Sus scrofa BTF3L4 (Transcription factor BTF3)

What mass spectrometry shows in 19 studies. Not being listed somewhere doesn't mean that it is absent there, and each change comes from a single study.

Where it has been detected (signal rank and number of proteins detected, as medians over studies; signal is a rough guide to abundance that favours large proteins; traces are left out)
liver: rank 670 of 5600 (1 study)
skeletal muscle: rank 310 of 780 (1 study)
pancreatic ductal organoids: rank 1200 of 8300 (1 study)
lung: rank 940 of 4600 (1 study)
pancreas: rank 1100 of 6500 (2 studies, 730 to 1500)
granulosa cells: rank 1000 of 3100 (1 study)
stomach pylorus: rank 1300 of 3000 (1 study)
peripheral blood mononuclear cells: rank 1300 of 2800 (1 study)
jejunum: rank 1500 of 3500 (1 study)
heart left ventricle: rank 1500 of 3500 (1 study)
IPEC-J2 cells: rank 1200 of 2000 (1 study)
endometrium: rank 1900 of 5100 (1 study)
stomach fundus: rank 1400 of 2400 (1 study)
kidney: rank 1700 of 3300 (1 study)
lung: rank 1900 of 4200 (2 studies, 1500 to 2300)
duodenum: rank 1900 of 3500 (1 study)
cerebral cortex: rank 2200 of 4600 (1 study)
lung upper lobe: rank 1800 of 2900 (1 study)
lung lower lobe: rank 2000 of 3200 (1 study)
caudate nucleus: rank 2600 of 5100 (1 study)
longissimus dorsi muscle: rank 2600 of 5100 (1 study)
ileum: rank 2200 of 3300 (1 study)
pituitary gland: rank 4100 of 6400 (1 study)